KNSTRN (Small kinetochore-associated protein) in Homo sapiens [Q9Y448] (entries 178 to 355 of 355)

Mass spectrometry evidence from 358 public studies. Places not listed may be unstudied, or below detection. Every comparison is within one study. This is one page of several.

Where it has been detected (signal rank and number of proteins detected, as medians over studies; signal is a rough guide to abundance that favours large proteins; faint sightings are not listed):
• HFFF-TERT fibroblasts (Homo sapiens with Vaccinia virus): rank 5000 of 7200 (1 study)
• OV81.2 cells: rank 5000 of 7200 (1 study)
• glioma stem cells: rank 5400 of 8500 (2 studies, 4700 to 6200)
• Calu-3 cells: rank 5100 of 7400 (1 study)
• COR-L24 cells: rank 5600 of 8500 (1 study)
• SK-MEL-28 cells: rank 6400 of 11000 (1 study)
• D283 Med cells: rank 6700 of 9600 (1 study)

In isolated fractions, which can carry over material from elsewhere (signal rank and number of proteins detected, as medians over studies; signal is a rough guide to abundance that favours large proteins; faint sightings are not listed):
• HEK293F cells, sucrose cushion pellet: rank 580 of 2000 (1 study)

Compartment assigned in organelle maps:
• nucleus: U2OS cells, Flp-In 293 cells, CFBE41o- cells

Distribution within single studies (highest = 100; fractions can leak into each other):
• haematopoietic and lymphoid cancer cell lines 100, bone cancer cell lines 88, urinary tract cancer cells 77, esophagus cancer cell lines 77, down to pleura cancer cell lines 34
• HCC1954 cells 100, HCC1937 cells 72, SK-BR-3 cells 71, BT-549 cells 66, down to HCC70 cells 44
• SUM149PT cells 100, CAL-51 cells 83, BT-20 cells 80, HCC38 cells 79, down to HCC1419 cells 46
• induced pluripotent stem cells 100, embryoid bodies 68, foreskin fibroblasts 36
• induced pluripotent stem cells 100, HT-29 cells 77, RKO cells 53
• embryonic stem cells 100, foreskin fibroblasts 58, embryoid bodies 46
• SK-MEL-1 cells 100, RPMI-7951 cells 35, SH-4 cells 30, A375 cells 23, down to G-361 cells 20
• Jurkat cells 100, HEK293T cells 73, CAL-33 cells 48, SK-N-AS cells 35
• PH5CH hepatocytes 100, HLE cells 92, HuH-6 cells 89, HLF cells 84, down to HepG2 cells 6
• NCI-H1975 cells 100, BLM cells 73, K562 cells 70, LPS141 cells 65, down to MCF7 cells 22
• MIA PaCa-2 cells 100, PANC-1 cells 59, SW1990 cells 56, Panc 10.05 cells 42, down to AsPC-1 cells 5
• PH5CM-LTb1 cells 100, PH5CH-LTm cells 99, PH5CH cells 95, HLE cells 88, down to HepG2 cells 6

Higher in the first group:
• human A549 lung adenocarcinoma cells; dexamethasone (1 µM, 48 h) vs untreated: 2.1x (n=4)
• primary B cells isolated from human peripheral blood and cultured; EBV infection (2 days) vs uninfected: 2.1x (n=3)
• primary B cells isolated from human peripheral blood and cultured; EBV infection (4 days) vs uninfected: 9.6x (n=3)
• primary B cells isolated from human peripheral blood and cultured; EBV infection (7 days) vs uninfected: 7.6x (n=3)
• primary B cells isolated from human peripheral blood and cultured; EBV infection (14 days) vs uninfected: 5.3x (n=3)
• primary B cells isolated from human peripheral blood and cultured; EBV infection (28 days) vs uninfected: 6x (n=3)
• human foreskin fibroblast line hFF; SBDS siRNA vs AllStars control siRNA, 4 days: 1.6x (n=3)
• human HCT116 colorectal cancer cells; BRG1 knockout after 8 months vs early time point: 1.5x (n=2)
• human HEK293T cells; chronic heat stress 39 °C for 1 day vs 37 °C, wild type: 1.8x (n=3)
• human HEK293T cells; MG132 vs DMSO in complete medium: 1.8x (n=4)
• human HEK293T cells; MLN4924 vs DMSO in complete medium: 1.6x (n=4)
• human HT-1080 cells; NCGC-6782 (1 µM, 24 h) vs DMSO: 3.9x (n=4)
• human hTERT-RPE-1 cells synchronised with palbociclib; 10 h (G2) vs 0 h after release from palbociclib arrest: 1.4x (n=2)
• human hTERT-RPE-1 cells synchronised with palbociclib; 15 h (M/early G1) vs 0 h after release from palbociclib arrest: 2.6x (n=2)
• human K029A melanoma cells; chronic BRAF-inhibitor resistant vs parental, both DMSO-treated: 1.6x (n=3)
• human K029A melanoma cells; pitavastatin plus GGPP vs pitavastatin alone, in BRAF-inhibitor resistant cells: 1.9x (n=3)
• early-stage non-small cell lung cancer tumours; large cell neuroendocrine carcinoma vs adenocarcinoma: 1.4x (n=10)
• human MDA-MB-231 breast cancer cells; CX-5461 (18 h) vs untreated: 1.7x (n=5)
• human MEL202 uveal melanoma cells with SF3B1 R625G mutation; talazoparib (50 nM, 48 h) vs DMSO: 1.4x (n=3)
• human OVCAR3 ovarian cancer cells; wheldone (1 µM, 24 h) vs DMSO: 1.5x (n=3)
• human PC3 prostate cancer cells vs human RWPE-1 benign prostate epithelial cells; PC3 prostate cancer cells vs benign RWPE-1 cells, both in MEM: 1.9x (n=3)
• human RWPE-1 benign prostate epithelial cells; KSFM vs MEM culture medium in RWPE-1 cells: 1.5x (n=3)
• human SKOV3-IP1 ovarian cancer cells; 500 nM decitabine vs untreated: 2.6x (n=3)

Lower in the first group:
• human 1BR3-hTERT immortalized fibroblasts; 6 Gy irradiation (48 h) vs untreated, in PBRM1 knockout cells: 3.2x (n=2)
• human A375 melanoma cells; vemurafenib (24 h) vs untreated: 2.2x (n=3)
• human A375 melanoma cells; riboflavin-deficient vs 1 µM riboflavin medium, 144 h: 3.2x (n=5)
• human A375 melanoma cells; CR-1-31-B (10 nM, 36 h) vs DMSO: 2x (n=4)
• human A431 epidermoid carcinoma cells; gefitinib (48 h) vs untreated, both with control siRNA: 1.4x (n=3)
• human A549 cells; influenza A virus infection (18 h) vs mock: 1.7x (n=3)
• human A549-ACE2 cells; tubercidin vs DMSO, SARS-CoV infected: quantified only in SARS-CoV DMSO (n=4)
• human A549-ACE2 cells; tubercidin vs DMSO, SARS-CoV-2 infected: quantified only in SARS-CoV-2 DMSO (n=4)
• human BT474 breast cancer cells; 20 µM E2 vs untreated: 1.9x (n=4)
• 10-week cortical organoids differentiated from human induced pluripotent stem cells vs human induced pluripotent stem cells (UCLiOO017-A-1 line); cortical organoids (IDMA medium) vs undifferentiated iPSCs: quantified only in iPSC (n=3)
• cultured human cancer cells carrying mutant p53 R273H; p62 knockdown vs control shRNA: 2x (n=2)
• cultured human cancer cells carrying mutant p53 R273H; p53 and p62 double knockdown vs control shRNA: 1.6x (n=2)
• human neural stem cells differentiated in culture for 14 days vs human neural stem cells in culture; 14 days of differentiation (PBS) vs undifferentiated: 2.7x (n=3)
• human DLD-1 colorectal cancer cells; WEHI-092 (10 µM, 6 h) vs DMSO: 1.6x (n=5)
• human DLD-1 colorectal adenocarcinoma cells; WEHI-092 (6 h) vs DMSO: 1.6x (n=5)
• embryoid bodies differentiated from human hi12 iPSCs vs human hi12 induced pluripotent stem cells; embryoid bodies vs iPSCs: 1.5x (n=3)
• embryoid bodies differentiated from human H9 embryonic stem cells vs human H9 embryonic stem cells; embryoid body differentiation vs undifferentiated stem cells: 1.7x (n=3)
• embryoid bodies differentiated from human HS980 embryonic stem cells vs human HS980 embryonic stem cells; embryoid body differentiation vs undifferentiated stem cells: 2.2x (n=3)
• FACS-sorted erythroid cells from in vitro differentiation of human CD34+ hematopoietic stem and progenitor cells; orthochromatic stage vs polychromatophilic stage: 2.2x (n=4)
• patient-derived GNS166 glioma stem cells cultured as adherent neural stem cell cultures; 5 µM FRB44 vs untreated: 1.8x (n=4)
• patient-derived GNS166 glioma stem cells cultured as adherent neural stem cell cultures; 5 µM FRB56 vs untreated: 1.9x (n=4)
• human GSC456 glioblastoma stem cells; YRDC knockdown vs control knockdown, both in high threonine medium: 1.8x (n=4)
• human HCC827 lung adenocarcinoma cells; gefitinib-resistant HCC827/GR vs parental HCC827: 2.2x (n=3)
• human HCT116 cells with auxin-inducible degron-tagged UPF1; auxin-induced UPF1 depletion (24 h) vs DMSO: 2x (n=4)
• human HCT116 cells; indisulam (24 h) vs DMSO: 1.9x (n=6)
• human HEK293 cells; BI03058451 (1 µM, 24 h) vs DMSO: 1.6x (n=3)
• human HEK293 cells; cycloheximide (100 µg/ml, 24 h) vs DMSO: 1.8x (n=3)
• human HEK293 cells; CC-885 (1 µM, 24 h) vs DMSO: 1.6x (n=3)
• human HepG2 hepatoma cells; acetaminophen plus interleukin-6 vs interleukin-6 alone: 1.5x (n=3)
• human HepG2 hepatoma cells; acetaminophen vs DMSO vehicle: 1.8x (n=3)
• human HL-60 acute myeloid leukemia cells; venetoclax-azacitidine resistant subline vs parental: 1.9x (n=4)
• human HMC3 microglial cells; narciclasine (24 h) vs DMSO: 1.7x (n=3)
• human HT-1080 fibrosarcoma cells; RSL3 vs vehicle (DMSO): 1.5x (n=3)
• human HT29 colorectal cancer cells; PHD2 and GSTP1 double knockout vs control: 2.5x (n=3)
• human Huh7 hepatoma cells; 10 mM FAC with copper vs untreated: 1.7x (n=4)
• NP-40-soluble fraction of human IMR90 lung fibroblasts; replicative senescent vs proliferative: 2.2x (n=4)
• NP-40-soluble fraction of human IMR90 lung fibroblasts; replicative senescent vs proliferative, both ATP-supplemented: 3x (n=4)
• proliferative early-passage human IMR90 lung fibroblasts; Inflachromene (5 days) vs untreated: quantified only in untreated (n=3)
• induced hepatocytes differentiated from human iPSCs in culture vs human induced pluripotent stem cells; induced hepatocytes vs iPSCs, both control: quantified only in iPSC control (n=5)
• human hiPSC-derived Ngn2-induced neurons vs human hiPSCs; Ngn2-induced neurons (18 days) vs hiPSCs: 29x (n=2)
• H9 human embryonic stem cells differentiating into induced neurons by NGN2 induction; day 4 vs day 0 of neuronal differentiation: 2.7x (n=2)
• H9 human embryonic stem cells differentiating into induced neurons by NGN2 induction; day 6 vs day 0 of neuronal differentiation: 2.6x (n=2)
• H9 human embryonic stem cells differentiating into induced neurons by NGN2 induction; day 8 vs day 0 of neuronal differentiation: 3.1x (n=2)
• H9 human embryonic stem cells differentiating into induced neurons by NGN2 induction; day 10 vs day 0 of neuronal differentiation: 2.9x (n=2)
• H9 human embryonic stem cells differentiating into induced neurons by NGN2 induction; day 12 vs day 0 of neuronal differentiation: 3.1x (n=2)
• human iPSC-derived cells carrying doxycycline-inducible NGN2, cultured feeder-free; day 7 of neuronal induction vs undifferentiated iPSCs: quantified only in iPSC (n=3)
• human induced pluripotent stem cells differentiated into keratinocytes in culture; day 17 of differentiation vs day 0: quantified only in Day 0 (n=5)
• human KOLF2.1J iPSCs differentiated into neurons in culture; day 10 of neuronal differentiation vs undifferentiated iPSCs: quantified only in day 0 (n=5)
• human KOLF2.1J iPSCs differentiated into neurons in culture; day 14 of neuronal differentiation vs undifferentiated iPSCs: quantified only in day 0 (n=5)
• human KOLF2.1J iPSCs differentiated into neurons in culture; day 21 of neuronal differentiation vs undifferentiated iPSCs: quantified only in day 0 (n=5)
• human KOLF2.1J iPSCs differentiated into neurons in culture; day 28 of neuronal differentiation vs undifferentiated iPSCs: quantified only in day 0 (n=5)
• human Ff-I01 iPSCs differentiated into hepatocyte-like cells in 2D culture; day 4 of differentiation vs day 0 iPSCs: 1.7x (n=2)
• human Ff-I01 iPSCs differentiated into hepatocyte-like cells in 2D culture; day 7 of differentiation vs day 0 iPSCs: 2.1x (n=3)
• human Ff-I01 iPSCs differentiated into hepatocyte-like cells in 2D culture; day 9 of differentiation vs day 0 iPSCs: 1.7x (n=3)
• human Ff-I01 iPSCs differentiated into hepatocyte-like cells in 2D culture; day 11 of differentiation vs day 0 iPSCs: 2.3x (n=3); this study has 3 more such comparisons
• human K029A melanoma cells; pitavastatin (24 h) vs DMSO, in BRAF-inhibitor resistant cells: 2.1x (n=3)
• chronically BRAF-inhibitor adapted human K029A melanoma cells; pitavastatin (24 h) vs DMSO, in LacZ-expressing cells: 1.7x (n=3)
• immortalized human KM155C25 skeletal muscle satellite cells; differentiation day 1 (24 h) vs proliferating myoblasts (day -1): 2.5x (n=3)
• immortalized human KM155C25 skeletal muscle satellite cells; differentiation day 2 (48 h) vs proliferating myoblasts (day -1): 3.2x (n=3)
• immortalized human KM155C25 skeletal muscle satellite cells; differentiation day 3 (72 h) vs proliferating myoblasts (day -1): 3.2x (n=3)
• immortalized human KM155C25 skeletal muscle satellite cells; differentiation day 4 (96 h) vs proliferating myoblasts (day -1): 3.1x (n=3)
• human LNCaP cells; compound T (48 h) vs DMSO: 2.6x (n=3)
• human LUHMES cells differentiated towards neurons in culture; day 15 of differentiation vs day 0, wild type: quantified only in WT day 0 (n=3)
• human MCF10A cells; TGF-β1 (10 days) vs untreated: 1.5x (n=2)
• human MCF7 breast cancer cells; long-term estrogen-deprived (LTED) cells in their own estrogen-free medium vs parental cells in normal medium: 2x (n=3)
• human MCF7 breast cancer cells; tamoxifen-resistant (TAMR) cells with 4-hydroxytamoxifen vs parental cells in normal medium: 1.7x (n=3)
• human MCF7 breast cancer cells; long-term estrogen deprivation vs parental regular medium: 2.4x (n=3)
• human MDA-MB-231 breast cancer cells; palbociclib (7 days) vs DMSO, in serum-containing medium: 5.5x (n=2)
• human MDA-MB-231 breast cancer cells; palbociclib (7 days) vs DMSO, serum-free medium for the last 24 h: 3.9x (n=3)
• human MDA-MB-231 triple-negative breast cancer cells; radioresistant vs parental (radiosensitive): 1.9x (n=3)
• human MIA PaCa-2 pancreatic cancer cells; JPH203 vs untreated: 1.3x (n=3)
• human MM.1S multiple myeloma cells; palbociclib (24 h) vs DMSO: 1.7x (n=2)
• human MM.1S multiple myeloma cells; YKL-06-102 (24 h) vs DMSO: 1.6x (n=2)
• human MM1.S multiple myeloma cells; dexamethasone vs solvent control: 1.7x (n=4)
• human MM1.S multiple myeloma cells; dexamethasone plus spironolactone 10 µM vs solvent control: 2x (n=4)
• human MM.1S multiple myeloma cells; E14 (1 µM, 18 h) vs DMSO: 1.7x (n=4)
• human NB1 neuroblastoma cells; ALKAL2 with lorlatinib vs ALKAL2 alone, 24 h: 1.7x (n=2)
• human NCI-H1944 lung adenocarcinoma cells; IFN-γ (48 h) vs no IFN-γ, both with PTP4A1 siRNA: 1.6x (n=3)
• human NCI-H660 cells; compound T (48 h) vs DMSO: 1.6x (n=3)
• human OCI-Ly18 diffuse large B cell lymphoma cells; DOT1L inhibitor plus EZH2 inhibitor vs DMSO: 1.5x (n=4)
• human OMM2.5 uveal melanoma cells expressing Cas9 with a doxycycline-inducible CDS2 sgRNA; doxycycline-induced CDS2 knockout vs DMSO vehicle: 3.1x (n=3)
• human PANC-1 pancreatic cancer cells; PRLX-93936 (500 nM, 10 h) vs DMSO: 1.5x (n=3)
• human PANC-1 pancreatic cancer cells; RMC-7977 (168 h) vs DMSO: 2.3x (n=3)
• human pancreatic ductal adenocarcinoma cells; sotorasib (5 days) vs DMSO: 1.9x (n=3)
• human PaTu-8902 pancreatic cancer cells; 500 nM brequinar (7 days) vs DMSO: 1.4x (n=3)
• human PaTu-8902 pancreatic cancer cells; 5 uM brequinar (7 days) vs DMSO: 1.4x (n=3)
• human PC3 cells; compound T (48 h) vs DMSO: 4.2x (n=3)
• patient-derived organoids from metastatic prostate cancer (line B110L); olaparib plus abiraterone vs olaparib alone (24 h): 1.7x (n=2)
• human RC-K8 lymphoma cell clones; ZNF217 knockout vs wild type: 1.8x (n=4)
• human ReNcell neural stem cells differentiated into neurons; day 3 vs day 0 of neuronal induction, 2D culture: 6.2x (n=2)
• human ReNcell neural stem cells differentiated into neurons; day 8 vs day 0 of neuronal induction, 2D culture: 6.3x (n=2)
• human ReNcell neural stem cells differentiated into neurons; day 18 vs day 0 of neuronal induction, 2D culture: 4.5x (n=2)
• human ReNcell neural stem cells differentiated into neurons; day 18 vs day 0 of neuronal induction, 3D culture: 2.6x (n=2)
• human SKBR3 cells; 10-fold excess cysteine vs complete medium (24 h): 1.5x (n=3)
• human SU-DHL-6 diffuse large B cell lymphoma cells; DOT1L inhibitor plus EZH2 inhibitor vs DMSO: 1.7x (n=4)
• human SW1222 colorectal cancer cells; hypoxia vs normoxia, both at pH 6.4: 2.7x (n=3)
• human SW1222 colorectal cancer cells; acidic pH 6.4 vs pH 7.4, both in hypoxia: 2.3x (n=3)
• human SW620 colorectal adenocarcinoma cells vs human SW480 colorectal adenocarcinoma cells; SW620 vs SW480 cells: 2.3x (n=3)
• human SW620 colorectal adenocarcinoma cells; Pladienolide B (1.5 nM, 48 h) vs untreated: 1.6x (n=3)
• intact dorsal forebrain-enriched telencephalic organoids grown from human H9 embryonic stem cells; day 60 vs day 40: 1.4x (n=3)
• human naive pluripotent stem cells differentiated in 2D culture toward trophectoderm; 2% DMSO vs N2B27 medium without DMSO: 1.5x
• human U251 glioblastoma cells under continuous temozolomide treatment; temozolomide for 3 days vs untreated: 1.7x (n=5)
• human U2OS osteosarcoma cells; Nutlin-3a (24 h) vs DMSO, in parental cells: 2.1x (n=10)
• human U2OS osteosarcoma cells; Nutlin-3a (24 h) vs DMSO, in RFX7 knock-out cells: 2.8x (n=10)
• human U937 promonocytic cells; DON vs untreated: 1.5x (n=3)
• human U937 promonocytic cells; DON plus prostratin vs untreated: 1.5x (n=3)
• human VL-17A cells (HepG2 derivative overexpressing alcohol dehydrogenase and CYP2E1); 100 mM ethanol for 48 h vs untreated: 2.3x (n=5)
• human WI-38 fibroblast cells; aging vs control: 4.8x

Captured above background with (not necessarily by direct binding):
• anti-HA pull-downs from human cultured cells arrested in mitosis with nocodazole and treated with BI-2536; PLK1-3HA pull-down vs control pull-down: 8.1x (n=6)
• anti-HA immunoprecipitates from human HCT116 cells; 3xHA-CLUH IP vs mock IP: quantified only in 3xHA-CLUH IP (n=3)
• streptavidin pull-downs of biotinylated proteins from human HCT116 cells; BioID2-CLUH vs GFP-BioID2: quantified only in BioID2-CLUH (n=3)
• streptavidin pull-downs from human HEK293T (Flp-In T-REx 293) cells with tetracycline-induced expression of the biotin ligase BirA*, grown with biotin; PSMA4-BirA* pull-down vs BirA* alone: 2.6x (n=4)
• streptavidin pull-downs from human HEK293T (Flp-In T-REx 293) cells with tetracycline-induced expression of the biotin ligase BirA*, grown with biotin; PSMC2-BirA* pull-down vs BirA* alone: 4.8x (n=4)
• streptavidin pull-downs of biotinylated proteins from human HEK293T cells; APEX2-HspB2 with equimolar HspB3 vs APEX2-NLS control: 3.1x (n=2)
• anti-MFN2 immunoprecipitations from human MShef11 embryonic stem cells vs anti-IgG control immunoprecipitations from human MShef11 embryonic stem cells; MFN2 pull-down vs IgG control pull-down, in wild-type cells: 2.1x (n=3)
• neutravidin pull-downs of biotinylated proteins from human NB4 cells expressing BirA ligase; C/EBPα p30-BirA vs BirA alone: 2.8x (n=4)

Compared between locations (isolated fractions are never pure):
• Homo sapiens; fibroblasts vs iPSCs: 2.8x lower (n=3)
• Homo sapiens; foreskin fibroblasts vs H9 embryonic stem cells: 1.5x lower (n=3)
• Homo sapiens; foreskin fibroblasts vs HS980 embryonic stem cells: 1.7x lower (n=3)
• Homo sapiens; immortalized HCMEC/D3 cells vs primary HBMVEC: 3.7x higher (n=3)
• Homo sapiens; HepG2 cells vs PH5CH hepatocytes: 16x lower (n=3)
• Homo sapiens; RKO cells vs iPSCs: 1.9x lower (n=3)

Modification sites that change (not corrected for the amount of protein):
• K192 acetylation (Q9Y448): human HAP1 cells; MS-275 (3 µM, 24 h) vs untreated: 1.3x higher (n=3)
• S171 phosphorylation (Q9Y448): human A549 cells; HBSS starvation (1 h) vs fed DMEM: 3x higher (n=6)
• S171 phosphorylation (Q9Y448): human BL-2 Burkitt lymphoma cells; 30 min anti-IgM stimulation vs unstimulated, both with DMSO solvent: 2.4x higher (n=2)
• S171 phosphorylation (Q9Y448): human NCI-H358 lung cancer cells; MRTX1257 (24 h) vs DMSO: 1.6x lower (n=4)
• S171 phosphorylation (Q9Y448): human NCI-H358 lung cancer cells; MRTX1257 (72 h) vs DMSO: 1.7x lower (n=4)
• S171 phosphorylation (Q9Y448): human OVCAR-8 ovarian cancer cells; brigatinib (2.5 µM, 1 h) vs untreated: 3.3x lower (n=3)
• S171 phosphorylation (Q9Y448): human OVCAR-8 ovarian cancer cells; brigatinib (2.5 µM, 24 h) vs untreated: 3.9x lower (n=3)
• S171 phosphorylation (Q9Y448): human PANC-1 pancreatic carcinoma cells; vvDD-IL2 vaccinia virus infection vs mock: 1.7x lower (n=4)
• S171 phosphorylation (Q9Y448): human pancreatic ductal adenocarcinoma cells; copanlisib plus subasumstat (24 h) vs vehicle control (24 h): 2x lower (n=3)
• S171 phosphorylation (Q9Y448): human pluripotent stem cells differentiating into cerebral organoids; 8 days vs 0 min of differentiation: 1.6x lower (n=4)
• S171 phosphorylation (Q9Y448): human U251 glioblastoma cells; 10 µM ALGERNON (72 h) vs untreated: 1.9x higher (n=4)
• T153 phosphorylation (Q9Y448): human D425 medulloblastoma cells; Prostetin (250 nM, 1 h) vs DMSO, both stimulated with bFGF: 1.9x lower (n=3)